Title: Proteome of Agrobacterium tumefaciens grown aerobically in R2A medium (1 to 241 of 1448)

Agrobacterium tumefaciens is a soil alphaproteobacterium best known for transferring DNA into plants to cause crown gall. Here it was grown aerobically in R2A, a low-nutrient medium, and whole cells were digested with trypsin and analysed by LC-MS/MS. The samples were part of a survey of protein methylation across many bacteria. Many proteins carry generic database annotations, some marked partial.

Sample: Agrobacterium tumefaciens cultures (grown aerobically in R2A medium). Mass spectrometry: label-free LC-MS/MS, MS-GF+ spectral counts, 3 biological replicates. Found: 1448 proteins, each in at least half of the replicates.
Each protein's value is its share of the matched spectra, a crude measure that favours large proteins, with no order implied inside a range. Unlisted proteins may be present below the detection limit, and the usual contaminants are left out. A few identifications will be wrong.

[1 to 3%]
elongation factor Tu, partial (WP_020812165.1); polyribonucleotide nucleotidyltransferase (WP_020812796.1).

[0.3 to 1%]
Large ribosomal subunit protein uL3 (rplC); GTP-binding protein (WP_003492424.1); phosphogluconate dehydrogenase (NADP(+)-dependent, decarboxylating) (WP_003502791.1); transcription termination factor Rho (WP_003505327.1); type I glyceraldehyde-3-phosphate dehydrogenase (WP_003506200.1); transketolase (WP_003506203.1); cell division protein FtsH (WP_003506249.1); 30S ribosomal protein S4 (WP_003507896.1); ABC transporter substrate-binding protein (WP_003508672.1).
ATP-dependent chaperone ClpB (WP_003508767.1); aldehyde dehydrogenase (WP_003522884.1); 30S ribosomal protein S5 (WP_004442585.1); molecular chaperone GroEL (WP_020808293.1); membrane protein (WP_020808697.1); carbamoyl phosphate synthase large subunit (WP_020808737.1); nitrate reductase catalytic subunit (WP_020809024.1); ABC transporter substrate-binding protein, partial (WP_020809288.1); ribonucleotide-diphosphate reductase subunit alpha, partial (WP_020809332.1).
multifunctional 2',3'-cyclic-nucleotide 2'-phosphodiesterase/5'-nucleotidase/3'-nucleotidase (WP_020809356.1); alpha-D-glucose phosphate-specific phosphoglucomutase (WP_020809756.1); aconitate hydratase (WP_020810179.1); apolipoprotein A1/A4/E domain-containing protein, partial (WP_020810266.1); ATP-dependent Clp protease ATP-binding subunit ClpA, partial (WP_020810323.1); phosphoglycerate kinase (WP_020810343.1); NAD-glutamate dehydrogenase (WP_020810932.1); pyruvate carboxylase, partial (WP_020810994.1); pyruvate dehydrogenase complex dihydrolipoamide acetyltransferase (WP_020811799.1).
RNA polymerase sigma factor RpoD, partial (WP_020812239.1); zinc-dependent alcohol dehydrogenase (WP_020812620.1); IMP dehydrogenase (WP_020812622.1); ATP synthase subunit beta, partial (WP_020812879.1); glucose-6-phosphate dehydrogenase, partial (WP_020812895.1); ABC transporter substrate-binding protein (WP_020813230.1); NAD-dependent succinate-semialdehyde dehydrogenase (WP_031233430.1); pyruvate kinase, partial (WP_031234249.1); argininosuccinate synthase (WP_031234584.1).
pyruvate dehydrogenase complex E1 component subunit beta, partial (WP_049832330.1).

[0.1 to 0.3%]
Co-chaperonin GroES (groES); ATP-dependent protease subunit HslV (hslV); Nucleoside diphosphate kinase (ndk); Small ribosomal subunit protein uS19 (rpsS); 50S ribosomal protein L21 (WP_003492690.1); 30S ribosomal protein S20 (WP_003493474.1); cold-shock protein (WP_003494703.1); 50S ribosomal protein L9 (WP_003502059.1); MBL fold metallo-hydrolase (WP_003502399.1); proline--tRNA ligase (WP_003502405.1); beta-ketoacyl-ACP synthase II (WP_003502883.1); polyamine ABC transporter substrate-binding protein (WP_003503300.1); iron ABC transporter substrate-binding protein (WP_003503602.1); hypothetical protein (WP_003503790.1); glutathione synthase (WP_003503823.1); succinate--CoA ligase subunit alpha (WP_003504982.1); succinate dehydrogenase flavoprotein subunit (WP_003504988.1).
50S ribosomal protein L19 (WP_003505101.1); cobalamin biosynthesis protein CobW (WP_003505281.1); chromosome partitioning protein ParB (WP_003505321.1); transaldolase (WP_003505415.1); heat-shock protein IbpA (WP_003505905.1); phosphoglucosamine mutase (WP_003506251.1); beta-hydroxydecanoyl-ACP dehydratase (WP_003507274.1); acetolactate synthase 3 large subunit (WP_003507553.1); 30S ribosomal protein S14 (WP_003507785.1); 50S ribosomal protein L15 (WP_003507788.1); adenylosuccinate lyase (WP_003507924.1); BMP family ABC transporter substrate-binding protein (WP_003508013.1); invasion protein B (WP_003508037.1); chain-length determining protein (WP_003508505.1); NYN domain-containing protein (WP_003509957.1); bifunctional malic enzyme oxidoreductase/phosphotransacetylase (WP_003510306.1); serine hydroxymethyltransferase (WP_003512506.1).
30S ribosomal protein S15 (WP_003514294.1); methionine adenosyltransferase (WP_003520054.1); 50S ribosomal protein L17 (WP_003521014.1); dihydroxy-acid dehydratase (WP_003521018.1); enoyl-[acyl-carrier-protein] reductase (WP_003521090.1); protein-export chaperone SecB (WP_003521154.1); tryptophan synthase subunit beta (WP_003521170.1); cysteine synthase A (WP_003521575.1); hypothetical protein (WP_003522243.1); hypothetical protein (WP_003522365.1); HflK protein (WP_003522368.1); htrA family protein (WP_003522370.1); ABC transporter ATP-binding protein (WP_003522658.1); ABC transporter substrate-binding protein (WP_003522812.1); ATP-dependent Clp protease proteolytic subunit (WP_003523060.1); MoxR family protein (WP_003523087.1); fructose-bisphosphate aldolase (WP_003523197.1).
inorganic pyrophosphatase (WP_003523485.1); monooxygenase (WP_003524232.1); sugar ABC transporter substrate-binding protein (WP_003524279.1); ABC transporter ATPase (sugar) (WP_003524281.1); BMP family ABC transporter substrate-binding protein (WP_003524348.1); DNA starvation/stationary phase protection protein (WP_004429894.1); iron ABC transporter substrate-binding protein (WP_004430660.1); nitrogen regulatory protein P-II 1 (WP_004444057.1); ATP-dependent protease ATP-binding subunit HslU (WP_020010668.1); electron transfer flavoprotein subunit beta (WP_020012152.1); pyruvate dehydrogenase (acetyl-transferring) E1 component subunit alpha (WP_020012450.1); branched chain amino acid ABC transporter substrate-binding protein, partial (WP_020808493.1); 2,5-dioxovalerate dehydrogenase, partial (WP_020808508.1); aminopeptidase N (WP_020808649.1); phosphoenolpyruvate carboxykinase (ATP) (WP_020808711.1); dihydroorotase (WP_020808930.1); threonine--tRNA ligase (WP_020808942.1).
argininosuccinate lyase, partial (WP_020808969.1); ABC transporter substrate-binding protein (WP_020809003.1); threonine aldolase (WP_020809054.1); glutamate synthase (WP_020809055.1); dihydropyrimidine dehydrogenase subunit A (WP_020809056.1); glutamate synthase (WP_020809066.1); ABC transporter substrate-binding protein (WP_020809088.1); ABC transporter substrate-binding protein (WP_020809098.1); C4-dicarboxylate ABC transporter substrate-binding protein (WP_020809150.1); glutamine--fructose-6-phosphate aminotransferase (WP_020809235.1); catalase peroxidase (WP_020809315.1); oligoendopeptidase F (WP_020809360.1); amino acid ABC transporter substrate-binding protein (WP_020809433.1); ABC transporter substrate-binding protein (WP_020809440.1); dihydroxy-acid dehydratase (WP_020809448.1); malic enzyme (WP_020809546.1); serine peptidase (WP_020809582.1).
sugar ABC transporter substrate-binding protein (WP_020809649.1); outer membrane protein assembly factor BamD (WP_020809661.1); serine protease (WP_020809716.1); ribose-phosphate pyrophosphokinase, partial (WP_020809794.1); bifunctional phosphoribosylaminoimidazolecarboxamide formyltransferase/inosine monophosphate cyclohydrolase (WP_020809850.1); manganese transporter, partial (WP_020809877.1); Fe-S cluster assembly protein SufD (WP_020809910.1); Fe-S cluster assembly protein SufB (WP_020809911.1); excinuclease ABC subunit A (WP_020809937.1); amidophosphoribosyltransferase (WP_020810187.1); aspartyl/glutamyl-tRNA amidotransferase subunit B (WP_020810213.1); acetyl-CoA carboxylase biotin carboxylase, partial (WP_020810217.1); peptidyl-prolyl cis-trans isomerase (WP_020810244.1); peptidyl-prolyl cis-trans isomerase (WP_020810245.1); phosphoribosylformylglycinamidine synthase II (WP_020810371.1); acyl-CoA dehydrogenase (WP_020810494.1); universal stress protein (WP_020810549.1).
phosphoserine aminotransferase, partial (WP_020810671.1); UDP-N-acetylenolpyruvoylglucosamine reductase (WP_020810676.1); UDP-N-acetylmuramate--L-alanine ligase (WP_020810683.1); NADH dehydrogenase subunit D (WP_020810739.1); NADH-quinone oxidoreductase subunit C (WP_020810740.1); transcriptional regulator, partial (WP_020810742.1); DNA gyrase subunit A, partial (WP_020810780.1); sulfurtransferase (WP_020810798.1); preprotein translocase subunit SecD, partial (WP_020810931.1); 4-hydroxy-3-methylbut-2-en-1-yl diphosphate synthase, partial (WP_020810987.1); leucine--tRNA ligase, partial (WP_020811003.1); peptide chain release factor 3, partial (WP_020811019.1); zinc-binding dehydrogenase (WP_020811164.1); hemolysin secretion protein D (WP_020811267.1); multidrug efflux RND transporter permease subunit, partial (WP_020811268.1); S-(hydroxymethyl)glutathione dehydrogenase/class III alcohol dehydrogenase, partial (WP_020811357.1); cobaltochelatase subunit CobT (WP_020811448.1).
cobaltochelatase subunit CobS, partial (WP_020811449.1); arginine--tRNA ligase, partial (WP_020811517.1); hybrid sensor histidine kinase/response regulator (WP_020811569.1); F0F1 ATP synthase subunit B (WP_020811585.1); alanine--tRNA ligase, partial (WP_020811592.1); UDP-glucose 4-epimerase GalE (WP_020811600.1); serine--tRNA ligase (WP_020811611.1); phosphopyruvate hydratase, partial (WP_020811664.1); UDP-N-acetylglucosamine 1-carboxyvinyltransferase, partial (WP_020811691.1); beta-ketoacyl-ACP reductase (WP_020811738.1); aspartate aminotransferase, partial (WP_020811740.1); DNA polymerase I, partial (WP_020811784.1); energy-dependent translational throttle protein EttA, partial (WP_020811806.1); isoleucine--tRNA ligase, partial (WP_020811948.1); peptidase S41, partial (WP_020811990.1); cell division protein FtsZ (WP_020811994.1); DNA topoisomerase IV subunit A, partial (WP_020812074.1).
2-oxoglutarate dehydrogenase subunit E1, partial (WP_020812084.1); 2-oxoglutarate dehydrogenase subunit E1, partial (WP_020812085.1); hypothetical protein, partial (WP_020812086.1); lysine--tRNA ligase (WP_020812138.1); peptidase M16 (WP_020812170.1); ATP-dependent Clp protease ATP-binding subunit ClpX, partial (WP_020812293.1); GMP synthetase (WP_020812399.1); aminopeptidase (WP_020812409.1); 30S ribosomal protein S16, partial (WP_020812431.1); tryptophan--tRNA ligase (WP_020812435.1); phosphate starvation protein PhoH (WP_020812441.1); beta-ketoacyl-[acyl-carrier-protein] synthase II, partial (WP_020812465.1); adenylosuccinate synthase, partial (WP_020812488.1); 30S ribosomal protein S13, partial (WP_020812527.1); 3-oxoacyl-ACP synthase, partial (WP_020812528.1); enoyl-[acyl-carrier-protein] reductase (WP_020812529.1); 30S ribosomal protein S2, partial (WP_020812557.1).
acetyl/propionyl-CoA carboxylase subuit alpha (WP_020812597.1); hypothetical protein (WP_020812616.1); 50S ribosomal protein L22, partial (WP_020812634.1); 50S ribosomal protein L13, partial (WP_020812674.1); translation initiation factor IF-2 (WP_020812677.1); polyribonucleotide nucleotidyltransferase (WP_020812681.1); adenosine kinase (WP_020812683.1); translation initiation factor IF-2 (WP_020812798.1); cytochrome c oxidase, cbb3-type subunit III (WP_020812814.1); ATP-dependent Clp protease proteolytic subunit, partial (WP_020812877.1); phosphogluconate dehydratase (WP_020812897.1); alpha-glucoside ABC transporter substrate-binding protein (WP_020812904.1); electron transfer flavoprotein subunit beta (WP_020812915.1); glycerol-3-phosphate dehydrogenase (WP_020812927.1); ABC transporter substrate-binding protein (WP_020812945.1); UTP--glucose-1-phosphate uridylyltransferase (WP_020812974.1); protease (WP_020813219.1).
peptide ABC transporter (WP_020813271.1); NtaA/SnaA/SoxA/DszA family monooxygenase (WP_020813290.1); peptidase M3 (WP_020813321.1); ABC transporter substrate-binding protein (WP_020813326.1); ABC transporter substrate-binding protein (WP_020813342.1); urease subunit alpha (WP_020813390.1); thiol:disulfide oxidoreductase (WP_020813423.1); phosphomethylpyrimidine synthase ThiC (WP_020813439.1); aldehyde dehydrogenase (WP_020813581.1); glycine--tRNA ligase subunit beta (WP_020813613.1); alcohol dehydrogenase (WP_020813644.1); DNA topoisomerase I (WP_031233433.1); aspartate--tRNA ligase (WP_031233448.1); UTP--glucose-1-phosphate uridylyltransferase (WP_031233583.1); modulator protein (WP_031233645.1); bifunctional ornithine acetyltransferase/N-acetylglutamate synthase (WP_031233673.1); cytochrome c oxidase subunit II, partial (WP_031233697.1).
DNA polymerase III subunit beta (WP_031233744.1); 3-isopropylmalate dehydrogenase (WP_031233748.1); aspartyl/glutamyl-tRNA amidotransferase subunit A (WP_031233865.1); RNA helicase, partial (WP_031234016.1); NADH-quinone oxidoreductase subunit G (WP_031234025.1); class II fumarate hydratase (WP_031234063.1); phosphoenolpyruvate--protein phosphotransferase, partial (WP_031234156.1); glutamate--tRNA ligase (WP_031234279.1); type VI secretion protein, partial (WP_031234317.1); cytochrome c oxidase, cbb3-type subunit II (WP_031234438.1); alpha-glucosidase (WP_031234459.1); peptidase S9 (WP_031234511.1); leucyl aminopeptidase (WP_031234551.1); RNA degradosome polyphosphate kinase, partial (WP_049832325.1); LacI family transcriptional regulator (WP_049832351.1).

Alongside translation factors, ATP synthase and chaperones, several ABC transporter substrate-binding proteins rank among the most abundant proteins. This is typical of alphaproteobacteria scavenging nutrients in a dilute medium. Enzymes of the pentose phosphate pathway, such as phosphogluconate dehydrogenase, glucose-6-phosphate dehydrogenase and transketolase, are also prominent.